Title: TPI1 (Triosephosphate isomerase) in Equus caballus

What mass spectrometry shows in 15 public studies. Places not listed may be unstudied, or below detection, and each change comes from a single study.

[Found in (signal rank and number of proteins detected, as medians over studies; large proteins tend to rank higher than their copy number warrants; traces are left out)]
- left atrium: #19 of 3100 (3 studies, 10 to 59)
- left ventricle: #36 of 3600 (2 studies, 11 to 61)
- right atrium: #50 of 3900 (2 studies, 20 to 81)
- right ventricle: #58 of 4600 (1 study)
- myofibroblasts: #63 of 3200 (1 study)
- articular cartilage: #69 of 3000 (1 study)
- superficial digital flexor tendon: #110 of 4600 (1 study)
- common digital extensor tendon: #100 of 3800 (1 study)
- deep digital flexor tendon: #120 of 3900 (1 study)
- endometrium: #91 of 2000 (1 study)
- dental pulp: #86 of 880 (1 study)
- yolk sac fluid: #82 of 660 (1 study)
- seminal plasma: #100 of 550 (1 study)
- uterine fluid: #120 of 360 (1 study)
- sperm: #93 of 190 (2 studies, 63 to 120)
- synovial fluid: #250 of 420 (2 studies, 98 to 400)

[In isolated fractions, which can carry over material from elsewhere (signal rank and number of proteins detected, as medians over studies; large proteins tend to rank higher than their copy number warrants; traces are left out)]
- co-culture, culture medium: #44 of 600 (1 study)
- myofibroblasts, culture medium: #53 of 610 (1 study)
- superficial digital flexor tendon, fascicles: #53 of 230 (1 study)
- endometrial mesenchymal stem cells, culture medium: #60 of 230 (1 study)
- superficial digital flexor tendon, interfascicular matrix: #78 of 370 (1 study)